**ABCC5 – ABC transporter C family member 5 in Arabidopsis thaliana [Q7GB25]**

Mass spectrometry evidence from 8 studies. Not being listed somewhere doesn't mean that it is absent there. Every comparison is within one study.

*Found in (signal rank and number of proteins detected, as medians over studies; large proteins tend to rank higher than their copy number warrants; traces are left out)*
* seed [no. 1300 of 7800 (1 study)]
* embryo [no. 800 of 1900 (1 study)]
* root [no. 2600 of 7600 (3 studies, 2400 to 3000)]
* dry seed [no. 1600 of 2800 (1 study)]

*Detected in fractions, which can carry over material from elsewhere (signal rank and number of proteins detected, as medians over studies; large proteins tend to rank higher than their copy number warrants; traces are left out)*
* seed, polysomes [no. 570 of 5300 (1 study)]
* root, plasma membrane [no. 660 of 4800 (1 study)]
* seed, monosomes [no. 1800 of 6300 (1 study)]

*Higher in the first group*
* seeds of Arabidopsis thaliana accession Cvi-0 vs seeds of Arabidopsis thaliana accession Col-0; Cvi-0 vs Col-0, imbibed seeds, monosomal fraction: 3.2× (n=3)
* seeds of Arabidopsis thaliana accession Cvi-0 vs seeds of Arabidopsis thaliana accession Col-0; Cvi-0 vs Col-0, imbibed seeds, polysomal fraction: 3.7× (n=3)

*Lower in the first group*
* seeds of Arabidopsis thaliana accession Col-0; imbibed (48 h) vs after-ripened seeds, monosomal fraction: 2.8× (n=3)
* seeds of Arabidopsis thaliana accession Col-0; imbibed (48 h) vs freshly harvested seeds, polysomal fraction: 6.1× (n=3)